## ALMS1, centrosome and basal body associated protein (Alms1) in Rattus norvegicus [A0A8I6G4M9]

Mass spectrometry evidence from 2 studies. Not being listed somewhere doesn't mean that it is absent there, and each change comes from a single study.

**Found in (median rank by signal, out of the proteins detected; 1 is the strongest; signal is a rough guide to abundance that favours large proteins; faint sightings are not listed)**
INS-1E cells; no. 6400 of 10000 (1 study)

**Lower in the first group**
rat INS-1E insulinoma cells; thapsigargin 200 nM (24 h) vs untreated: 1.5× (n=2)

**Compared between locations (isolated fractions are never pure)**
Rattus norvegicus INS-1E cells; cytoplasm vs total lysate: 1.7× higher (n=3)